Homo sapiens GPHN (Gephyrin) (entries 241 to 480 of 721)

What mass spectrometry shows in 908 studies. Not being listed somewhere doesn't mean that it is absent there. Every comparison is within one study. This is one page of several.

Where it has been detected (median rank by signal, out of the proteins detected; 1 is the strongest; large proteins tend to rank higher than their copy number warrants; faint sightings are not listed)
* HD-MB03 cells: #1900 of 4300 (2 studies, 1400 to 2300)
* aortic smooth muscle cells: #2100 of 5300 (1 study)
* high-grade glioma: #1700 of 3500 (2 studies, 1600 to 1800)
* OE33 cells: #2100 of 5500 (1 study)
* mesangial cells: #2400 of 6800 (1 study)
* ML-2 cells: #2200 of 5800 (1 study)
* SK-MEL-239 cells: #2000 of 4700 (1 study)
* SK-MEL-2 cells: #2300 of 6600 (1 study)
* sperm: #2400 of 6800 (2 studies, 1900 to 2900)
* UM-UC-3 cells: #1900 of 4100 (2 studies, 1200 to 2500)
* A549-hACE2 cells: #2400 of 6700 (1 study)
* Capan-2 cells: #1800 of 3700 (2 studies, 1400 to 2100)
* SH-SY5Y cells: #2500 of 7500 (11 studies, middle half 2400 to 3100)
* urothelial tumoroids: #1800 of 3800 (1 study)
* LPS141 cells: #2400 of 6600 (1 study)
* UT-7 cells: #2200 of 5900 (1 study)
* HepAD38 cells: #1900 of 4400 (1 study)
* N/TERT keratinocytes: #2000 of 4700 (1 study)
* HEK293A cells: #1900 of 4400 (1 study)
* SKM-1 cells: #2300 of 6000 (1 study)
* Ishikawa cells: #2200 of 5400 (2 studies, 2100 to 2200)
* HL-60 cells: #2200 of 5700 (3 studies, 2100 to 3300)
* UPMD2 cells: #1700 of 3200 (1 study)
* neuroepithelial stem cells: #1700 of 3200 (1 study)
* exocrine pancreas parenchyma: #1500 of 2500 (1 study)
* fibroblasts (Homo sapiens with Murine respirovirus): #2500 of 7300 (1 study)
* OCI-AML3 cells: #2100 of 5200 (2 studies, 1800 to 2500)
* 293T cells (Homo sapiens with Severe acute respiratory syndrome coronavirus 2): #2600 of 7600 (1 study)
* OE19 cells: #1700 of 3200 (1 study)
* A549 cells (Homo sapiens with Influenza A virus): #2500 of 7100 (4 studies, 2000 to 3600)
* soleus muscle: #2000 of 4700 (2 studies, 2000 to 2100)
* T24 cells: #2600 of 7700 (2 studies, 2000 to 3300)
* A1847 cells: #2000 of 4400 (1 study)
* MCF7-TR cells: #1700 of 3100 (1 study)
* T47D cells: #2200 of 5200 (6 studies, 820 to 2600)
* imBMEP-A cells: #1800 of 3500 (1 study)
* VCaP cells: #2400 of 6300 (2 studies, 2300 to 2500)
* sensorimotor cortex: #1700 of 3200 (1 study)
* induced pluripotent stem cells: #2700 of 7800 (13 studies, middle half 2300 to 3100)
* glioma stem cells: #2800 of 8500 (2 studies, 2200 to 3300)
* BT-474 cells: #2300 of 5800 (4 studies, 1600 to 3600)
* MEG-01 cells: #2600 of 7300 (2 studies, 2500 to 2700)
* SEM cells: #2700 of 8100 (1 study)
* RKO cells: #2300 of 5900 (7 studies, 1800 to 3400)
* brain organoids (Homo sapiens with Oropouche virus): #2200 of 5200 (1 study)
* middle temporal gyrus: #1700 of 3200 (1 study)
* H1299 cells: #2600 of 7300 (3 studies, 1800 to 2900)
* WM-266-4 cells: #1500 of 2500 (1 study)
* RPMI-8226 cells: #2400 of 6200 (2 studies, 1700 to 3200)
* left ventricle: #2300 of 5600 (4 studies, 1600 to 2700)
* skeletal muscle fibers: #1500 of 2400 (3 studies, 1400 to 1600)
* mammary epithelial and breast cancer cell lines: #2000 of 4300 (1 study)
* T cells: #1800 of 3600 (2 studies, 1800 to 1900)
* temporal lobe: #1900 of 3800 (1 study)
* DU145 cells: #2400 of 6200 (2 studies, 2100 to 2800)
* THP-1 cells: #2400 of 6100 (8 studies, middle half 2300 to 2600)
* adipocytes: #1700 of 3000 (1 study)
* PC-3 and PC-3M cells: #1600 of 2600 (1 study)
* Kasumi-1 cells: #2100 of 4500 (3 studies, 1400 to 2200)
* occipital cortex: #1900 of 3800 (1 study)
* HEK293T cells (Homo sapiens with Severe acute respiratory syndrome coronavirus 2): #2300 of 5200 (1 study)
* EOL-1 cells: #2400 of 5900 (1 study)
* stratum corneum: #1900 of 3500 (1 study)
* H1975 cells: #1700 of 3000 (1 study)
* NIH:OVCAR-3 cells: #2200 of 4900 (1 study)
* HFFF2 cells: #2600 of 6700 (1 study)
* brainstem: #2000 of 4000 (1 study)
* CCRF-CEM cells: #1900 of 3600 (1 study)
* HPAF-II cells: #2000 of 3800 (2 studies, 1800 to 2200)
* LUHMES cells: #2200 of 4700 (2 studies, 1900 to 2500)
* SW480 and SW620 cells: #1900 of 3700 (1 study)
* KM12 cells: #2400 of 5500 (2 studies, 1700 to 3000)
* MOLT-4 cells: #2400 of 5600 (2 studies, 2100 to 2700)
* MDA-MB-231 cells: #2400 of 5700 (21 studies, middle half 1800 to 3000)
* gastric cancer cell lines: #2800 of 7500 (1 study)
* HepaRG cells: #1600 of 2400 (1 study)
* 1BR3-hTERT cells: #2800 of 7400 (1 study)
* QBI-293 cells: #2700 of 7000 (1 study)
* lung adenocarcinoma cells: #2700 of 7100 (2 studies, 1500 to 4000)
* jejunal mucosa: #2600 of 6400 (1 study)
* Hep3B2.1-7 cells: #2600 of 6600 (1 study)
* LS174T cells: #1900 of 3500 (1 study)
* foreskin fibroblasts: #2800 of 7200 (1 study)
* SGBS preadipocytes: #1700 of 2600 (1 study)
* left atrium: #2400 of 5300 (1 study)
* NCI-H1650 cells: #1900 of 3300 (1 study)
* kidney tubular epithelial cells: #3200 of 9200 (1 study)
* glioblastoma tumor: #1900 of 3100 (1 study)
* epidermis of skin equivalent: #2000 of 3700 (1 study)
* MIA PaCa-2 cells: #2600 of 6100 (8 studies, middle half 2000 to 2800)
* myocardium: #1800 of 2800 (1 study)
* A549 cells: #2800 of 6900 (21 studies, middle half 2000 to 3100)
* NB4 cells: #2600 of 6000 (1 study)
* fibroblasts: #2800 of 7300 (3 studies, 2600 to 4200)
* TIG-3 cells: #2700 of 6700 (1 study)
* skin tumor: #2700 of 6500 (1 study)
* metastatic pancreatic ductal adenocarcinoma tumor: #2800 of 7000 (1 study)
* lung: #2600 of 5800 (5 studies, 1700 to 3300)
* MOLM-13 cells: #2900 of 7600 (2 studies, 2400 to 3500)
* trophoblast stem cells: #2400 of 5200 (2 studies, 2400 to 2500)
* patient-derived glioblastoma cells: #2200 of 4100 (1 study)
* HFFF-TERT fibroblasts (Homo sapiens with Human betaherpesvirus 5): #2800 of 7000 (2 studies, 2000 to 3600)
* cartilage chondrocytes: #1900 of 3100 (1 study)
* HT-1080 cells: #2400 of 5000 (5 studies, 1600 to 3100)
* MV4-11 cells: #2900 of 7000 (4 studies, 2400 to 3500)
* PLB-985 cells: #2600 of 5900 (1 study)
* OECM-1 cells: #2800 of 6700 (1 study)
* trophectoderm-like cells: #3200 of 8600 (1 study)
* H1792 cells: #1800 of 2900 (1 study)
* BT-549 cells: #2600 of 5900 (4 studies, 2200 to 3200)
* pancreatic tumor: #3100 of 8200 (2 studies, 2900 to 3300)
* A375 cells: #2700 of 6100 (11 studies, middle half 2400 to 3100)
* PL-21 cells: #2600 of 5700 (1 study)
* iPSC-derived macrophages: #2900 of 7200 (2 studies, 2600 to 3200)
* organotypic epidermis: #2800 of 6700 (1 study)
* ARPE-19 cells: #2800 of 6600 (2 studies)
* brainstem organoids: #1900 of 3000 (1 study)
* breast tumor: #2400 of 4600 (3 studies, 1300 to 3000)
* interventricular septum: #2600 of 5400 (1 study)
* cultured cancer cells: #3200 of 8300 (1 study)
* jejunal enterocytes: #2700 of 6200 (1 study)
* SU-DIPGXIII cells: #1800 of 2600 (1 study)
* SK-N-BE(2) cells: #2800 of 6600 (2 studies, 1500 to 4200)
* K562 cells: #2900 of 6900 (16 studies, middle half 2200 to 3400)
* prostate cancer organoids: #2900 of 7100 (1 study)
* colorectal adenoma: #2500 of 5200 (2 studies, 2300 to 2800)
* LOUCY cells: #2100 of 3600 (1 study)
* OVCAR-3 cells: #3300 of 8700 (2 studies, 2700 to 3800)
* OVCAR-8 cells: #2800 of 6300 (2 studies, 2300 to 3300)
* CD8+ T cells: #1900 of 2900 (1 study)
* granulosa cells: #2500 of 5200 (2 studies, 2300 to 2700)
* iris: #1900 of 2800 (1 study)
* skin: #2500 of 5000 (4 studies, 170 to 3200)
* Hs 578T cells: #2600 of 5500 (1 study)
* bladder cancer cell lines: #2500 of 4900 (1 study)
* MM.1S cells: #2900 of 6800 (5 studies, 2200 to 3300)
* bone marrow mesenchymal progenitor cells: #2100 of 3500 (1 study)
* KYSE-270 cells: #3200 of 8300 (1 study)
* esophagus: #2700 of 5800 (3 studies, 2200 to 3400)
* HUVEC-CS cells: #2700 of 5900 (1 study)
* colorectal tumor: #2800 of 6100 (3 studies, 1600 to 3200)
* SNU-423 cells: #2900 of 6600 (1 study)
* low-grade serous ovarian carcinoma cell lines: #2600 of 5500 (1 study)
* AML cells: #2800 of 6200 (2 studies, 2300 to 3300)
* Calu-3 cells: #3100 of 7400 (2 studies, 1600 to 4600)
* HPNE cells: #2500 of 4900 (1 study)
* pancreatic stroma: #2600 of 5300 (1 study)
* bronchial epithelial cells: #2700 of 5500 (1 study)
* OKF6/TERT1 cells: #2300 of 4100 (1 study)
* choroid plexus organoids: #2900 of 6300 (1 study)
* keratinocytes: #2300 of 4200 (3 studies, 2100 to 2800)
* A549 cells (Homo sapiens with Severe acute respiratory syndrome coronavirus 2): #2800 of 6000 (2 studies, 2600 to 3000)
* right atrium: #2600 of 5200 (2 studies, 2500 to 2700)
* MDA-MB-468 cells: #3000 of 6700 (3 studies, 1900 to 4000)
* THP-1 macrophages: #2700 of 5500 (5 studies, 1100 to 3200)
* hepatocyte spheroids: #2100 of 3400 (2 studies, 2100 to 2200)
* melanoma: #3100 of 7400 (2 studies, 2500 to 3700)
* T-ALL cells: #3100 of 7500 (1 study)
* SQ20B cells: #2100 of 3200 (1 study)
* H460 cells: #2500 of 4800 (2 studies, 2100 to 3000)
* medulla oblongata: #2000 of 2900 (1 study)
* Caco-2 cells: #3100 of 7100 (2 studies, 1900 to 4300)
* bone marrow plasma cells: #2600 of 4900 (2 studies, 2100 to 3100)
* aortic endothelial cells: #3500 of 8600 (1 study)
* iPSC-derived podocytes: #2200 of 3400 (1 study)
* JSQ-3 cells: #2100 of 3300 (1 study)
* UPMM3 cells: #2100 of 3200 (1 study)
* synovial membrane: #3100 of 7000 (1 study)
* liver metastasis: #3200 of 7000 (1 study)
* pancreatic stellate cells: #2400 of 4200 (1 study)
* bronchial epithelial cells (Homo sapiens with Severe acute respiratory syndrome coronavirus 2): #2800 of 5400 (1 study)
* bronchial epithelial cells (Homo sapiens with Severe acute respiratory syndrome-related coronavirus): #2800 of 5400 (1 study)
* RPTEC/TERT1 cells: #2400 of 4000 (1 study)
* liver endothelial cells: #3500 of 8400 (1 study)
* P12-ICHIKAWA cells: #2200 of 3300 (1 study)
* BeWo b30 cells: #2400 of 4000 (1 study)
* iPSC-derived astrocytes: #3100 of 6900 (2 studies, 2500 to 3700)
* pancreatic cancer cells: #3200 of 7000 (2 studies, 3000 to 3400)
* EGI-1 cells: #2900 of 5800 (1 study)
* colon mucosa: #2500 of 4200 (3 studies, 2100 to 2800)
* CaOV3 cells: #2700 of 5000 (1 study)
* NCI-H2030 cells: #3000 of 6200 (1 study)
* Purkinje cells: #2200 of 3400 (1 study)
* HPB-ALL cells: #2200 of 3200 (1 study)
* MNT-1 cells: #2900 of 5800 (2 studies, 1900 to 3900)
* skin organoid epidermis: #3200 of 7100 (1 study)
* pancreatic duct-like organoids: #2700 of 5200 (2 studies, 2200 to 3300)
* Ewing sarcoma xenograft tumors (Homo sapiens with Mus musculus): #2900 of 5600 (1 study)
* A375R cells: #2900 of 5600 (1 study)
* RD cells: #3400 of 7700 (2 studies, 3100 to 3700)
* IMR-32 cells: #2200 of 3200 (1 study)
* H441 cells: #3400 of 7700 (2 studies)
* mobilized peripheral blood CD34+ cells: #3500 of 8300 (1 study)
* HGEK-16 gingival keratinocytes (Homo sapiens with Aggregatibacter actinomycetemcomitans): #2200 of 3300 (1 study)
* umbilical vein endothelial cells: #3000 of 6200 (2 studies, 3000 to 3100)
* naive pluripotent stem cells: #2500 of 4300 (1 study)
* brain endothelial cells: #3600 of 8500 (1 study)
* U937 cells: #2700 of 4900 (5 studies, 2100 to 3200)
* GAMG cells: #3300 of 7000 (2 studies, 2400 to 4100)
* Ewing sarcoma cells: #3400 of 7300 (1 study)
* colon: #2600 of 4400 (5 studies, 2000 to 3000)
* pheochromocytoma cells: #2400 of 3600 (1 study)
* A673 cells: #3000 of 5900 (2 studies, 2900 to 3200)
* iPSC-derived microglia: #3200 of 6700 (2 studies, 2500 to 4000)
* SiHa cells (Homo sapiens with Human papillomavirus type 16): #2500 of 3900 (1 study)
* Huh7 xenograft tumor (Homo sapiens with Mus musculus): #2700 of 4400 (1 study)
* HGEK-16 gingival keratinocytes (Homo sapiens with Aggregatibacter aphrophilus): #2300 of 3300 (1 study)
* BJ-5ta cells: #3200 of 6400 (1 study)
* HGEK-16 gingival keratinocytes (Homo sapiens with Aggregatibacter aphrophilus with Aggregatibacter actinomycetemcomitans): #2300 of 3300 (1 study)
* CHME3 cells: #2500 of 3800 (1 study)
* NLF cells: #2400 of 3600 (1 study)
* blood outgrowth endothelial cells: #3700 of 8300 (1 study)
* monocyte-derived mature dendritic cells: #2500 of 3800 (1 study)
* HCC1937 cells: #2600 of 4100 (1 study)
* HEL cells: #3000 of 5500 (1 study)
* HCCLM3 cells: #3200 of 5800 (1 study)
* HT-29 cells: #3600 of 7500 (5 studies, 2300 to 4100)
* patient-derived tumoroids: #3400 of 6600 (1 study)
* PNT1A cells: #3000 of 5300 (1 study)
* synovial fibroblasts: #3200 of 6000 (1 study)
* Caco-2 cells (Homo sapiens with Severe acute respiratory syndrome coronavirus 2): #3300 of 6300 (2 studies, 2200 to 4500)
* endothelial colony forming cells: #3800 of 8300 (1 study)
* VL-17A cells: #3300 of 6100 (1 study)
* iPSC-derived cardiomyocyte differentiation culture: #2800 of 4400 (1 study)
* Huh7 cells: #3800 of 7900 (6 studies, 2100 to 4800)
* stem cell-derived cardiomyocyte aggregates: #2700 of 4000 (1 study)
* cardiac endothelial cells: #3900 of 8400 (1 study)
* tumor pericytes: #3200 of 5600 (1 study)
* HUVEC: #3700 of 7500 (4 studies, 2600 to 4000)
* thoracic aorta: #3500 of 6800 (1 study)
* pericytes (Homo sapiens with Human immunodeficiency virus 1 with Severe acute respiratory syndrome coronavirus 2): #3500 of 6500 (1 study)
* PEO1 cells: #3400 of 6300 (1 study)
* testis: #3300 of 5700 (1 study)
* BT-20 cells: #3900 of 8100 (1 study)
* iPSC-derived cardiomyocytes: #3500 of 6400 (4 studies, 1400 to 3800)
* pericytes (Homo sapiens with Severe acute respiratory syndrome coronavirus 2): #3500 of 6500 (1 study)
* intestinal organoid monolayers (Homo sapiens with microbial community): #3500 of 6300 (1 study)
* kidney endothelial cells: #4000 of 8500 (1 study)
* SK-OV-3 cells: #2700 of 3900 (1 study)
* OV231 cells: #3700 of 7200 (1 study)